## Akp3, Alkaline phosphatase in Mus musculus

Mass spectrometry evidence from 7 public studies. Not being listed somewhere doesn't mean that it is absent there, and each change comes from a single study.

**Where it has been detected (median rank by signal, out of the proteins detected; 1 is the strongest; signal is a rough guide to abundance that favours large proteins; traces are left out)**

• feces: rank 13 of 140 (1 study)
• intestine: rank 150 of 4500 (3 studies, 110 to 850)
• feces (microbial community with Mus musculus): rank 110 of 680 (3 studies, 26 to 220)

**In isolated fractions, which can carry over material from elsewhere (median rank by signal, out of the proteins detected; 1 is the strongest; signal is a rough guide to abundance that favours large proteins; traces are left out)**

• small intestine, extracellular vesicles: rank 180 of 900 (1 study)